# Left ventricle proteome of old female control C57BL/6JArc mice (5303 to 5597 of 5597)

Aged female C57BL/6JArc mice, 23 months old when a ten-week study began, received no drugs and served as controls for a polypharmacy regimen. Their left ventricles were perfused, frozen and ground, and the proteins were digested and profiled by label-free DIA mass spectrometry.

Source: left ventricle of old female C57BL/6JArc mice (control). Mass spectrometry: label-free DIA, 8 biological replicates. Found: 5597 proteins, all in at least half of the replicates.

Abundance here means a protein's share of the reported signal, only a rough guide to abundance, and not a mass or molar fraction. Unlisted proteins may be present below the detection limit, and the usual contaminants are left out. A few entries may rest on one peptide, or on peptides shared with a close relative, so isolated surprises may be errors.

| rank | gene | accession | protein | amount (ppm) | seen in |
| --- | --- | --- | --- | --- | --- |
| 5303 | Trmt1l | A2RSY6 | tRNA (guanine(27)-N(2))-dimethyltransferase | 1.4 | 6/8 |
| 5304 | Csf1r | P09581 | Macrophage colony-stimulating factor 1 receptor | 1.4 | 5/8 |
| 5305 | C2cd2 | E9Q3C1 | C2 domain-containing protein 2 | 1.4 | 5/8 |
| 5306 | Riox2 | Q8CD15 | Ribosomal oxygenase 2 | 1.3 | 7/8 |
| 5307 | Atg13 | Q91YI1 | Autophagy-related protein 13 | 1.3 | 5/8 |
| 5308 | Haao | Q78JT3 | 3-hydroxyanthranilate 3,4-dioxygenase | 1.3 | 4/8 |
| 5309 | Igkv9-120 | P01639 | Immunoglobulin kappa chain variable 9-120 | 1.3 | 4/8 |
| 5310 | Usp16 | Q99LG0 | Ubiquitin carboxyl-terminal hydrolase 16 | 1.3 | 8/8 |
| 5311 | Renbp | P82343 | N-acylglucosamine 2-epimerase | 1.3 | 7/8 |
| 5312 | Rgs10 | Q9CQE5 | Regulator of G-protein signaling 10 | 1.3 | 7/8 |
| 5313 | Dhps | Q3TXU5 | Deoxyhypusine synthase | 1.3 | 7/8 |
| 5314 | Cpsf4 | Q8BQZ5 | Cleavage and polyadenylation specificity factor subunit 4 | 1.3 | 6/8 |
| 5315 | Tmbim1 | Q8BJZ3 | Protein lifeguard 3 | 1.3 | 7/8 |
| 5316 | Pwp1 | Q99LL5 | Periodic tryptophan protein 1 homolog | 1.3 | 6/8 |
| 5317 | Mad2l1 | Q9Z1B5 | Mitotic spindle assembly checkpoint protein MAD2A | 1.3 | 4/8 |
| 5318 | Clip4 | Q8CI96 | CAP-Gly domain-containing linker protein 4 | 1.3 | 4/8 |
| 5319 | Siglec1 | Q62230 | Sialoadhesin | 1.3 | 8/8 |
| 5320 | Adcy9 | P51830 | Adenylate cyclase type 9 | 1.3 | 7/8 |
| 5321 | Crtc3 | Q91X84 | CREB-regulated transcription coactivator 3 | 1.3 | 5/8 |
| 5322 | C5ar1 | P30993 | C5a anaphylatoxin chemotactic receptor 1 | 1.3 | 6/8 |
| 5323 | Zhx2 | Q8C0C0 | Zinc fingers and homeoboxes protein 2 | 1.3 | 6/8 |
| 5324 | Pdxp | P60487 | Chronophin | 1.3 | 5/8 |
| 5325 | Plxna2 | P70207 | Plexin-A2 | 1.3 | 8/8 |
| 5326 | Nop16 | Q9CPT5 | Nucleolar protein 16 | 1.3 | 8/8 |
| 5327 | Aqr | Q8CFQ3 | RNA helicase aquarius | 1.3 | 6/8 |
| 5328 | F8a1 | Q00558 | 40-kDa huntingtin-associated protein | 1.3 | 8/8 |
| 5329 | Vps37a | Q8CHS8 | Vacuolar protein sorting-associated protein 37A | 1.3 | 8/8 |
| 5330 | Yipf6 | Q8BR70 | Protein YIPF6 | 1.3 | 6/8 |
| 5331 | Rbbp5 | Q8BX09 | Retinoblastoma-binding protein 5 | 1.3 | 4/8 |
| 5332 | P33monox | Q9DBN4 | Putative monooxygenase p33MONOX | 1.3 | 7/8 |
| 5333 | Neu3 | Q9JMH7 | Sialidase-3 | 1.2 | 5/8 |
| 5334 | Tmem147 | Q9CQG6 | BOS complex subunit TMEM147 | 1.2 | 6/8 |
| 5335 | Fam120b | Q6RI63 | Constitutive coactivator of peroxisome proliferator-activated receptor gamma | 1.2 | 5/8 |
| 5336 | Pawr | Q925B0 | PRKC apoptosis WT1 regulator protein | 1.2 | 5/8 |
| 5337 | Minpp1 | Q9Z2L6 | Multiple inositol polyphosphate phosphatase 1 | 1.2 | 8/8 |
| 5338 | Dmap1 | Q9JI44 | DNA methyltransferase 1-associated protein 1 | 1.2 | 6/8 |
| 5339 | Ecd | Q9CS74 | Protein ecdysoneless homolog | 1.2 | 6/8 |
| 5340 | Gp1bb | P56400 | Platelet glycoprotein Ib beta chain | 1.2 | 6/8 |
| 5341 | Yy1 | Q00899 | Transcriptional repressor protein YY1 | 1.2 | 8/8 |
| 5342 | Commd4 | Q9CQ02 | COMM domain-containing protein 4 | 1.2 | 7/8 |
| 5343 | Cep85l | A0A1W2P884 | Centrosomal protein of 85 kDa-like | 1.2 | 4/8 |
| 5344 | Pros1 | Q08761 | Vitamin K-dependent protein S | 1.2 | 6/8 |
| 5345 | Tbc1d10a | P58802 | TBC1 domain family member 10A | 1.2 | 8/8 |
| 5346 | Idua | P48441 | Alpha-L-iduronidase | 1.2 | 6/8 |
| 5347 | Gnl3 | Q8CI11 | Guanine nucleotide-binding protein-like 3 | 1.2 | 8/8 |
| 5348 | Trim63 | Q38HM4 | E3 ubiquitin-protein ligase TRIM63 | 1.2 | 5/8 |
| 5349 | Patl1 | Q3TC46 | Protein PAT1 homolog 1 | 1.2 | 7/8 |
| 5350 | Rrp12 | Q6P5B0 | RRP12-like protein | 1.2 | 6/8 |
| 5351 | Nudt16l1 | Q8VHN8 | Tudor-interacting repair regulator protein | 1.2 | 6/8 |
| 5352 | Chlsn | Q9CXL3 | Cholesin | 1.2 | 5/8 |
| 5353 | Pals1 | Q9JLB2 | Protein PALS1 | 1.2 | 6/8 |
| 5354 | Decr2 | Q9WV68 | Peroxisomal 2,4-dienoyl-CoA reductase [(3E)-enoyl-CoA-producing] | 1.2 | 5/8 |
| 5355 | Micu3 | Q9CTY5 | Calcium uptake protein 3, mitochondrial | 1.2 | 4/8 |
| 5356 | Alkbh5 | Q3TSG4 | RNA demethylase ALKBH5 | 1.2 | 7/8 |
| 5357 | Prmt3 | Q922H1 | Protein arginine N-methyltransferase 3 | 1.2 | 5/8 |
| 5358 | Slc66a3 | Q8C6U2 | Solute carrier family 66 member 3 | 1.2 | 4/8 |
| 5359 | Wdr81 | Q5ND34 | WD repeat-containing protein 81 | 1.2 | 5/8 |
| 5360 | Asb15 | Q8VHS6 | Ankyrin repeat and SOCS box protein 15 | 1.2 | 5/8 |
| 5361 | Gbp5 | Q8CFB4 | Guanylate-binding protein 5 | 1.2 | 4/8 |
| 5362 | Ccdc69 | Q3TCJ8 | Coiled-coil domain-containing protein 69 | 1.2 | 8/8 |
| 5363 | Nbea | Q9EPN1 | Neurobeachin | 1.2 | 4/8 |
| 5364 | Pitpnm1 | O35954 | Membrane-associated phosphatidylinositol transfer protein 1 | 1.2 | 6/8 |
| 5365 | Stk11ip | Q3TAA7 | Serine/threonine-protein kinase 11-interacting protein | 1.2 | 6/8 |
| 5366 | Kiaa1671 | Q8BRV5 | Uncharacterized protein KIAA1671 | 1.1 | 7/8 |
| 5367 | Narf | Q9CYQ7 | Nuclear prelamin A recognition factor | 1.1 | 5/8 |
| 5368 | Add2 | Q9QYB8 | Beta-adducin | 1.1 | 5/8 |
| 5369 | Micu2 | Q8CD10 | Calcium uptake protein 2, mitochondrial | 1.1 | 6/8 |
| 5370 | Ptprc | P06800 | Receptor-type tyrosine-protein phosphatase C | 1.1 | 6/8 |
| 5371 | Sharpin | Q91WA6 | Sharpin | 1.1 | 5/8 |
| 5372 | Casp7 | P97864 | Caspase-7 | 1.1 | 6/8 |
| 5373 | Casp9 | Q8C3Q9 | Caspase-9 | 1.1 | 7/8 |
| 5374 | Lynx1 | P0DP60 | Ly-6/neurotoxin-like protein 1 | 1.1 | 7/8 |
| 5375 | Ythdf2 | Q91YT7 | YTH domain-containing family protein 2 | 1.1 | 8/8 |
| 5376 | Slc30a1 | Q60738 | Proton-coupled zinc antiporter SLC30A1 | 1.1 | 4/8 |
| 5377 | Cul4b | A2A432 | Cullin-4B | 1.1 | 8/8 |
| 5378 | Tmem41a | Q9D8U2 | Transmembrane protein 41A | 1.1 | 4/8 |
| 5379 | Commd8 | Q9CZG3 | COMM domain-containing protein 8 | 1.1 | 4/8 |
| 5380 | Ncald | Q91X97 | Neurocalcin-delta | 1.1 | 7/8 |
| 5381 | Dpf2 | Q61103 | Zinc finger protein ubi-d4 | 1.1 | 6/8 |
| 5382 | Slc25a33 | Q3TZX3 | Solute carrier family 25 member 33 | 1.1 | 5/8 |
| 5383 | Daglb | Q91WC9 | Diacylglycerol lipase-beta | 1.1 | 7/8 |
| 5384 | Senp8 | Q9D2Z4 | Sentrin-specific protease 8 | 1.1 | 6/8 |
| 5385 | Hlcs | Q920N2 | Biotin--protein ligase | 1.1 | 5/8 |
| 5386 | Sptlc2 | P97363 | Serine palmitoyltransferase 2 | 1.1 | 7/8 |
| 5387 | Cmc4 | Q61908 | Cx9C motif-containing protein 4 | 1.1 | 6/8 |
| 5388 | Fer | P70451 | Tyrosine-protein kinase Fer | 1.1 | 5/8 |
| 5389 | Ulk1 | O70405 | Serine/threonine-protein kinase ULK1 | 1.1 | 7/8 |
| 5390 | Adam9 | Q61072 | Disintegrin and metalloproteinase domain-containing protein 9 | 1.1 | 7/8 |
| 5391 | Morf4l1 | P60762 | Mortality factor 4-like protein 1 | 1.1 | 5/8 |
| 5392 | Nrf1 | Q9WU00 | Nuclear respiratory factor 1 | 1.1 | 4/8 |
| 5393 | Bcar1 | Q61140 | Breast cancer anti-estrogen resistance protein 1 | 1.1 | 5/8 |
| 5394 | Tnik | P83510 | Traf2 and NCK-interacting protein kinase | 1.1 | 7/8 |
| 5395 | Ube2l6 | Q9QZU9 | Ubiquitin/ISG15-conjugating enzyme E2 L6 | 1.1 | 5/8 |
| 5396 | Habp4 | Q9JKS5 | Intracellular hyaluronan-binding protein 4 | 1.1 | 4/8 |
| 5397 | Casz1 | Q9CWL2 | Zinc finger protein castor homolog 1 | 1.1 | 5/8 |
| 5398 | Pvalb | P32848 | Parvalbumin alpha | 1.1 | 5/8 |
| 5399 | Tbc1d17 | Q8BYH7 | TBC1 domain family member 17 | 1.1 | 5/8 |
| 5400 | Cd14 | P10810 | Monocyte differentiation antigen CD14 | 1.1 | 8/8 |
| 5401 | Ifi30 | Q9ESY9 | Gamma-interferon-inducible lysosomal thiol reductase | 1.1 | 6/8 |
| 5402 | Nme6 | O88425 | Nucleoside diphosphate kinase 6 | 1.1 | 7/8 |
| 5403 | Osbpl6 | Q8BXR9 | Oxysterol-binding protein-related protein 6 | 1.1 | 7/8 |
| 5404 | Wnk2 | Q3UH66 | Serine/threonine-protein kinase WNK2 | 1.1 | 7/8 |
| 5405 | Atg4b | Q8BGE6 | Cysteine protease ATG4B | 1 | 6/8 |
| 5406 | Rbm10 | Q99KG3 | RNA-binding protein 10 | 1 | 5/8 |
| 5407 | Dnal4 | Q9DCM4 | Dynein axonemal light chain 4 | 1 | 4/8 |
| 5408 | Vezt | Q3ZK22 | Vezatin | 1 | 7/8 |
| 5409 | Vps41 | Q5KU39 | Vacuolar protein sorting-associated protein 41 homolog | 1 | 6/8 |
| 5410 | Rab13 | Q9DD03 | Ras-related protein Rab-13 | 1 | 4/8 |
| 5411 | Ddx20 | Q9JJY4 | Probable ATP-dependent RNA helicase DDX20 | 1 | 5/8 |
| 5412 | Hdac11 | Q91WA3 | Histone deacetylase 11 | 1 | 4/8 |
| 5413 | Tmem102 | Q3UPR7 | Transmembrane protein 102 | 1 | 5/8 |
| 5414 | Efr3b | Q6ZQ18 | Protein EFR3 homolog B | 1 | 5/8 |
| 5415 | Pde4dip | Q80YT7 | Myomegalin | 1 | 5/8 |
| 5416 | Pank2 | Q7M753 | Pantothenate kinase 2, mitochondrial | 1 | 8/8 |
| 5417 | Mbd1 | Q9Z2E2 | Methyl-CpG-binding domain protein 1 | 1 | 6/8 |
| 5418 | C9orf72 | Q6DFW0 | Guanine nucleotide exchange factor C9orf72 homolog | 1 | 5/8 |
| 5419 | Wdr20 | Q9D5R2 | WD repeat-containing protein 20 | 1 | 4/8 |
| 5420 | Kdr | P35918 | Vascular endothelial growth factor receptor 2 | 0.99 | 5/8 |
| 5421 | Parn | Q8VDG3 | Poly(A)-specific ribonuclease PARN | 0.99 | 5/8 |
| 5422 | Sgce | O70258 | Epsilon-sarcoglycan | 0.99 | 4/8 |
| 5423 | Dnase2 | P56542 | Deoxyribonuclease-2-alpha | 0.98 | 4/8 |
| 5424 | Ythdc2 | B2RR83 | 3'-5' RNA helicase YTHDC2 | 0.98 | 4/8 |
| 5425 | Mospd2 | Q9CWP6 | Motile sperm domain-containing protein 2 | 0.98 | 7/8 |
| 5426 | Zc3h4 | Q6ZPZ3 | Zinc finger CCCH domain-containing protein 4 | 0.98 | 5/8 |
| 5427 | Ythdf1 | P59326 | YTH domain-containing family protein 1 | 0.98 | 5/8 |
| 5428 | Dipk2a | Q3USZ8 | Divergent protein kinase domain 2A | 0.97 | 7/8 |
| 5429 | Gpr107 | Q8BUV8 | Protein GPR107 | 0.97 | 5/8 |
| 5430 | Eif2s3y | Q9Z0N2 | Eukaryotic translation initiation factor 2 subunit 3, Y-linked | 0.97 | 4/8 |
| 5431 | Tnfaip2 | Q61333 | Tumor necrosis factor alpha-induced protein 2 | 0.96 | 5/8 |
| 5432 | Wdr59 | Q8C0M0 | GATOR2 complex protein WDR59 | 0.96 | 6/8 |
| 5433 | Tek | Q02858 | Angiopoietin-1 receptor | 0.96 | 6/8 |
| 5434 | Cep170 | Q6A065 | Centrosomal protein of 170 kDa | 0.95 | 6/8 |
| 5435 | Ttl | P38585 | Tubulin--tyrosine ligase | 0.95 | 7/8 |
| 5436 | Anapc5 | Q8BTZ4 | Anaphase-promoting complex subunit 5 | 0.94 | 6/8 |
| 5437 | Fas | P25446 | Tumor necrosis factor receptor superfamily member 6 | 0.94 | 6/8 |
| 5438 | Dnajc21 | E9Q8D0 | DnaJ homolog subfamily C member 21 | 0.94 | 7/8 |
| 5439 | Arrb2 | Q91YI4 | Beta-arrestin-2 | 0.93 | 6/8 |
| 5440 | Znf638 | Q61464 | Zinc finger protein 638 | 0.93 | 6/8 |
| 5441 | Ccdc91 | Q9D8L5 | Coiled-coil domain-containing protein 91 | 0.93 | 7/8 |
| 5442 | Apoc4 | Q61268 | Apolipoprotein C-IV | 0.92 | 5/8 |
| 5443 | Prmt9 | Q3U3W5 | Protein arginine N-methyltransferase 9 | 0.92 | 5/8 |
| 5444 | Atrx | Q61687 | Transcriptional regulator ATRX | 0.91 | 8/8 |
| 5445 | Stx5 | Q8K1E0 | Syntaxin-5 | 0.9 | 6/8 |
| 5446 | Tmf1 | B9EKI3 | TATA element modulatory factor | 0.9 | 8/8 |
| 5447 | Aph1a | Q8BVF7 | Gamma-secretase subunit APH-1A | 0.9 | 5/8 |
| 5448 | Cdc42ep2 | Q8JZX9 | Cdc42 effector protein 2 | 0.9 | 5/8 |
| 5449 | Elp2 | Q91WG4 | Elongator complex protein 2 | 0.89 | 5/8 |
| 5450 | Nucb2 | P81117 | Nucleobindin-2 | 0.89 | 8/8 |
| 5451 | Gpr157 | Q8C206 | G-protein coupled receptor 157 | 0.89 | 4/8 |
| 5452 | Papola | Q61183 | Poly(A) polymerase alpha | 0.88 | 8/8 |
| 5453 | Jmjd6 | Q9ERI5 | Bifunctional arginine demethylase and lysyl-hydroxylase JMJD6 | 0.88 | 6/8 |
| 5454 | Pgap1 | Q3UUQ7 | GPI inositol-deacylase | 0.88 | 5/8 |
| 5455 | Serpina7 | P61939 | Thyroxine-binding globulin | 0.88 | 4/8 |
| 5456 | Nup37 | Q9CWU9 | Nucleoporin Nup37 | 0.88 | 5/8 |
| 5457 | Basp1 | Q91XV3 | Brain acid soluble protein 1 | 0.88 | 6/8 |
| 5458 | Cep68 | Q8C0D9 | Centrosomal protein of 68 kDa | 0.87 | 4/8 |
| 5459 | Thoc3 | Q8VE80 | THO complex subunit 3 | 0.87 | 6/8 |
| 5460 | Tbl1x | Q9QXE7 | F-box-like/WD repeat-containing protein TBL1X | 0.86 | 6/8 |
| 5461 | Dock7 | Q8R1A4 | Dedicator of cytokinesis protein 7 | 0.85 | 7/8 |
| 5462 | Snx16 | Q8C080 | Sorting nexin-16 | 0.85 | 5/8 |
| 5463 | Luc7l | Q9CYI4 | Putative RNA-binding protein Luc7-like 1 | 0.85 | 6/8 |
| 5464 | Pom121 | Q8K3Z9 | Nuclear envelope pore membrane protein POM 121 | 0.84 | 6/8 |
| 5465 | Mpp2 | Q9WV34 | MAGUK p55 subfamily member 2 | 0.84 | 7/8 |
| 5466 | Eepd1 | Q3TGW2 | Endonuclease/exonuclease/phosphatase family domain-containing protein 1 | 0.84 | 5/8 |
| 5467 | Rb1cc1 | Q9ESK9 | RB1-inducible coiled-coil protein 1 | 0.84 | 7/8 |
| 5468 | Itga3 | Q62470 | Integrin alpha-3 | 0.84 | 5/8 |
| 5469 | Ctbs | Q8R242 | Di-N-acetylchitobiase | 0.84 | 7/8 |
| 5470 | Rp2 | Q9EPK2 | Protein XRP2 | 0.83 | 5/8 |
| 5471 | Cgnl1 | Q6AW69 | Cingulin-like protein 1 | 0.82 | 6/8 |
| 5472 | Zc3h14 | Q8BJ05 | Zinc finger CCCH domain-containing protein 14 | 0.82 | 4/8 |
| 5473 | Dmxl2 | Q8BPN8 | DmX-like protein 2 | 0.82 | 4/8 |
| 5474 | Sash1 | P59808 | SAM and SH3 domain-containing protein 1 | 0.81 | 7/8 |
| 5475 | Ccdc85c | E9Q6B2 | Coiled-coil domain-containing protein 85C | 0.8 | 5/8 |
| 5476 | Dusp22 | Q99N11 | Dual specificity protein phosphatase 22 | 0.8 | 4/8 |
| 5477 | Ppig | A2AR02 | Peptidyl-prolyl cis-trans isomerase G | 0.8 | 5/8 |
| 5478 | Mta1 | Q8K4B0 | Metastasis-associated protein MTA1 | 0.8 | 5/8 |
| 5479 | Cemip2 | Q5FWI3 | Cell surface hyaluronidase | 0.79 | 5/8 |
| 5480 | Ngp | O08692 | Neutrophilic granule protein | 0.78 | 4/8 |
| 5481 | Atp2c1 | Q80XR2 | Calcium-transporting ATPase type 2C member 1 | 0.77 | 4/8 |
| 5482 | Tmem222 | Q8BVA2 | Transmembrane protein 222 | 0.77 | 7/8 |
| 5483 | Pold1 | P52431 | DNA polymerase delta catalytic subunit | 0.77 | 4/8 |
| 5484 | Sorcs2 | Q9EPR5 | VPS10 domain-containing receptor SorCS2 | 0.77 | 6/8 |
| 5485 | Bin2 | D3Z6Q9 | Bridging integrator 2 | 0.77 | 5/8 |
| 5486 | Alg2 | Q9DBE8 | Alpha-1,3/1,6-mannosyltransferase ALG2 | 0.76 | 5/8 |
| 5487 | Mettl13 | Q91YR5 | eEF1A lysine and N-terminal methyltransferase | 0.76 | 8/8 |
| 5488 | Fuom | Q8R2K1 | Fucose mutarotase | 0.75 | 5/8 |
| 5489 | Bysl | O54825 | Bystin | 0.75 | 6/8 |
| 5490 | Ints7 | Q7TQK1 | Integrator complex subunit 7 | 0.74 | 4/8 |
| 5491 | Wdtc1 | Q80ZK9 | WD and tetratricopeptide repeats protein 1 | 0.74 | 5/8 |
| 5492 | P01665 | P01665 | Ig kappa chain V-III region PC 7043 | 0.74 | 4/8 |
| 5493 | Arap1 | Q4LDD4 | Arf-GAP with Rho-GAP domain, ANK repeat and PH domain-containing protein 1 | 0.74 | 4/8 |
| 5494 | Gtf2f1 | Q3THK3 | General transcription factor IIF subunit 1 | 0.74 | 5/8 |
| 5495 | Tpk1 | Q9R0M5 | Thiamine pyrophosphokinase 1 | 0.73 | 6/8 |
| 5496 | Srr | Q9QZX7 | Serine racemase | 0.73 | 7/8 |
| 5497 | Armh3 | Q6PD19 | Armadillo-like helical domain-containing protein 3 | 0.73 | 4/8 |
| 5498 | Nelfcd | Q922L6 | Negative elongation factor D | 0.72 | 7/8 |
| 5499 | Cyfip2 | Q5SQX6 | Cytoplasmic FMR1-interacting protein 2 | 0.72 | 7/8 |
| 5500 | Arl2bp | Q9D385 | ADP-ribosylation factor-like protein 2-binding protein | 0.72 | 4/8 |
| 5501 | Casp3 | P70677 | Caspase-3 | 0.71 | 5/8 |
| 5502 | Vamp4 | O70480 | Vesicle-associated membrane protein 4 | 0.71 | 5/8 |
| 5503 | Kdsr | Q6GV12 | 3-ketodihydrosphingosine reductase | 0.7 | 5/8 |
| 5504 | Zfyve16 | Q80U44 | Zinc finger FYVE domain-containing protein 16 | 0.7 | 4/8 |
| 5505 | Rfc3 | Q8R323 | Replication factor C subunit 3 | 0.7 | 5/8 |
| 5506 | Fcn1 | O70165 | Ficolin-1 | 0.68 | 5/8 |
| 5507 | Inpp5b | Q8K337 | Type II inositol 1,4,5-trisphosphate 5-phosphatase | 0.67 | 4/8 |
| 5508 | Rnf170 | Q8CBG9 | E3 ubiquitin-protein ligase RNF170 | 0.66 | 7/8 |
| 5509 | Ptp4a2 | O70274 | Protein tyrosine phosphatase type IVA 2 | 0.65 | 4/8 |
| 5510 | Dync2i2 | Q5U4F6 | Cytoplasmic dynein 2 intermediate chain 2 | 0.65 | 6/8 |
| 5511 | Alg14 | Q9D081 | UDP-N-acetylglucosamine transferase subunit ALG14 | 0.65 | 6/8 |
| 5512 | Asf1a | Q9CQE6 | Histone chaperone ASF1A | 0.64 | 5/8 |
| 5513 | Atp23 | Q9CWQ3 | Mitochondrial inner membrane protease ATP23 homolog | 0.64 | 4/8 |
| 5514 | Kat7 | Q5SVQ0 | Histone acetyltransferase KAT7 | 0.63 | 5/8 |
| 5515 | Dnph1 | Q80VJ3 | 5-hydroxymethyl-dUMP N-hydrolase | 0.63 | 7/8 |
| 5516 | Lbp | Q61805 | Lipopolysaccharide-binding protein | 0.63 | 4/8 |
| 5517 | Ints3 | Q7TPD0 | Integrator complex subunit 3 | 0.62 | 6/8 |
| 5518 | Znf598 | Q80YR4 | E3 ubiquitin-protein ligase ZNF598 | 0.62 | 5/8 |
| 5519 | Rhag | Q9QUT0 | Ammonium transporter Rh type A | 0.62 | 4/8 |
| 5520 | Pla2g12a | Q9EPR2 | Group XIIA secretory phospholipase A2 | 0.62 | 6/8 |
| 5521 | Ilkap | Q8R0F6 | Integrin-linked kinase-associated serine/threonine phosphatase 2C | 0.61 | 6/8 |
| 5522 | Sh3bp1 | P55194 | SH3 domain-binding protein 1 | 0.61 | 6/8 |
| 5523 | Thbs4 | Q9Z1T2 | Thrombospondin-4 | 0.6 | 6/8 |
| 5524 | Cth | Q8VCN5 | Cystathionine gamma-lyase | 0.6 | 8/8 |
| 5525 | Fgf13 | P70377 | Fibroblast growth factor 13 | 0.59 | 7/8 |
| 5526 | Stat2 | Q9WVL2 | Signal transducer and activator of transcription 2 | 0.59 | 5/8 |
| 5527 | Gm2a | Q60648 | Ganglioside GM2 activator | 0.59 | 5/8 |
| 5528 | Ctu2 | Q3U308 | Cytoplasmic tRNA 2-thiolation protein 2 | 0.59 | 4/8 |
| 5529 | Pex11g | Q6P6M5 | Peroxisomal membrane protein 11C | 0.58 | 4/8 |
| 5530 | Jtb | O88824 | Protein JTB | 0.58 | 6/8 |
| 5531 | Plxna1 | P70206 | Plexin-A1 | 0.58 | 5/8 |
| 5532 | Ube3b | Q9ES34 | Ubiquitin-protein ligase E3B | 0.57 | 4/8 |
| 5533 | Ankrd44 | B2RXR6 | Serine/threonine-protein phosphatase 6 regulatory ankyrin repeat subunit B | 0.57 | 4/8 |
| 5534 | Mpped2 | Q9CZJ0 | Metallophosphoesterase MPPED2 | 0.56 | 4/8 |
| 5535 | Adnp | Q9Z103 | Activity-dependent neuroprotector homeobox protein | 0.56 | 4/8 |
| 5536 | Cetn3 | O35648 | Centrin-3 | 0.56 | 5/8 |
| 5537 | Camlg | P49070 | Guided entry of tail-anchored proteins factor CAMLG | 0.56 | 5/8 |
| 5538 | Myom3 | A2ABU4 | Myomesin-3 | 0.56 | 5/8 |
| 5539 | Becn1 | O88597 | Beclin-1 | 0.56 | 4/8 |
| 5540 | Dgka | O88673 | Diacylglycerol kinase alpha | 0.55 | 4/8 |
| 5541 | Snap25 | P60879 | Synaptosomal-associated protein 25 | 0.55 | 4/8 |
| 5542 | Ifih1 | Q8R5F7 | Interferon-induced helicase C domain-containing protein 1 | 0.54 | 5/8 |
| 5543 | Cpsf3 | Q9QXK7 | Cleavage and polyadenylation specificity factor subunit 3 | 0.54 | 6/8 |
| 5544 | Nhlrc3 | Q8CCH2 | NHL repeat-containing protein 3 | 0.53 | 4/8 |
| 5545 | Slc7a6os | Q7TPE5 | Probable RNA polymerase II nuclear localization protein SLC7A6OS | 0.53 | 4/8 |
| 5546 | Mgmt | P26187 | Methylated-DNA--protein-cysteine methyltransferase | 0.52 | 5/8 |
| 5547 | Thoc7 | Q7TMY4 | THO complex subunit 7 homolog | 0.52 | 4/8 |
| 5548 | Snx14 | Q8BHY8 | Sorting nexin-14 | 0.52 | 5/8 |
| 5549 | Hexim1 | Q8R409 | Protein HEXIM1 | 0.52 | 5/8 |
| 5550 | Klhl30 | Q8C3F7 | Kelch-like protein 30 | 0.52 | 6/8 |
| 5551 | Sfrp1 | Q8C4U3 | Secreted frizzled-related protein 1 | 0.5 | 5/8 |
| 5552 | Elp6 | Q8BK75 | Elongator complex protein 6 | 0.5 | 5/8 |
| 5553 | Psmg4 | P0C7N9 | Proteasome assembly chaperone 4 | 0.5 | 4/8 |
| 5554 | Fhip2a | Q8CDM8 | FHF complex subunit HOOK interacting protein 2A | 0.49 | 6/8 |
| 5555 | Itprid2 | Q922B9 | Protein ITPRID2 | 0.49 | 4/8 |
| 5556 | Ppwd1 | Q8CEC6 | Peptidylprolyl isomerase domain and WD repeat-containing protein 1 | 0.49 | 4/8 |
| 5557 | Nf2 | P46662 | Merlin | 0.48 | 4/8 |
| 5558 | Retnlg | Q8K426 | Resistin-like gamma | 0.47 | 4/8 |
| 5559 | Nelfe | P19426 | Negative elongation factor E | 0.47 | 4/8 |
| 5560 | C2cd2l | Q80X80 | Phospholipid transfer protein C2CD2L | 0.47 | 5/8 |
| 5561 | Arsb | P50429 | Arylsulfatase B | 0.47 | 5/8 |
| 5562 | Tfec | Q9WTW4 | Transcription factor EC | 0.46 | 8/8 |
| 5563 | Rpl22l1 | Q9D7S7 | Ribosomal protein eL22-like 1 | 0.46 | 5/8 |
| 5564 | Fmr1 | P35922 | Fragile X messenger ribonucleoprotein 1 | 0.45 | 5/8 |
| 5565 | Ppm1e | Q80TL0 | Protein phosphatase 1E | 0.44 | 4/8 |
| 5566 | Tmsb4x | P20065 | Thymosin beta-4 | 0.44 | 4/8 |
| 5567 | Trit1 | Q80UN9 | tRNA dimethylallyltransferase | 0.43 | 4/8 |
| 5568 | Shroom3 | Q9QXN0 | Protein Shroom3 | 0.42 | 4/8 |
| 5569 | Ttc32 | Q9DAC7 | Tetratricopeptide repeat protein 32 | 0.42 | 5/8 |
| 5570 | Eny2 | Q9JIX0 | Transcription and mRNA export factor ENY2 | 0.41 | 5/8 |
| 5571 | Srd5a3 | Q9WUP4 | Polyprenal reductase | 0.41 | 6/8 |
| 5572 | Sfr1 | Q8BP27 | Swi5-dependent recombination DNA repair protein 1 homolog | 0.41 | 5/8 |
| 5573 | Esrra | O08580 | Steroid hormone receptor ERR1 | 0.4 | 4/8 |
| 5574 | Cnnm3 | Q32NY4 | Metal transporter CNNM3 | 0.39 | 4/8 |
| 5575 | Camp | P51437 | Cathelicidin antimicrobial peptide | 0.39 | 5/8 |
| 5576 | Btbd1 | P58544 | BTB/POZ domain-containing protein 1 | 0.39 | 4/8 |
| 5577 | Rbm4b | Q8VE92 | RNA-binding protein 4B | 0.38 | 6/8 |
| 5578 | Wdr73 | Q9CWR1 | Integrator complex assembly factor WDR73 | 0.38 | 4/8 |
| 5579 | Tspan14 | Q8QZY6 | Tetraspanin-14 | 0.38 | 5/8 |
| 5580 | H2ac15 | Q8CGP7 | Histone H2A type 1-K | 0.38 | 4/8 |
| 5581 | Akap10 | O88845 | A-kinase anchor protein 10, mitochondrial | 0.37 | 4/8 |
| 5582 | Ctif | Q6PEE2 | CBP80/20-dependent translation initiation factor | 0.35 | 5/8 |
| 5583 | Tbc1d7 | Q9D0K0 | TBC1 domain family member 7 | 0.34 | 4/8 |
| 5584 | Znrf2 | Q71FD5 | E3 ubiquitin-protein ligase ZNRF2 | 0.34 | 5/8 |
| 5585 | Wdr11 | Q8K1X1 | WD repeat-containing protein 11 | 0.34 | 4/8 |
| 5586 | Ltbp1 | Q8CG19 | Latent-transforming growth factor beta-binding protein 1 | 0.33 | 4/8 |
| 5587 | Fam234b | Q8BYI8 | Protein FAM234B | 0.26 | 4/8 |
| 5588 | Hpf1 | Q8CFE2 | Histone PARylation factor 1 | 0.26 | 4/8 |
| 5589 | Ltc4s | Q60860 | Leukotriene C4 synthase | 0.25 | 4/8 |
| 5590 | Th | P24529 | Tyrosine 3-monooxygenase | 0.23 | 4/8 |
| 5591 | Ppil2 | Q9D787 | RING-type E3 ubiquitin-protein ligase PPIL2 | 0.21 | 5/8 |
| 5592 | Maco1 | Q7TQE6 | Macoilin | 0.2 | 5/8 |
| 5593 | Iqsec2 | Q5DU25 | IQ motif and SEC7 domain-containing protein 2 | 0.19 | 4/8 |
| 5594 | Gimap8 | Q75N62 | GTPase IMAP family member 8 | 0.17 | 4/8 |
| 5595 | Bicd1 | Q8BR07 | Protein bicaudal D homolog 1 | 0.15 | 5/8 |
| 5596 | Yipf5 | Q9EQQ2 | Protein YIPF5 | 0.13 | 4/8 |
| 5597 | Emcn | Q9R0H2 | Endomucin | 0.13 | 4/8 |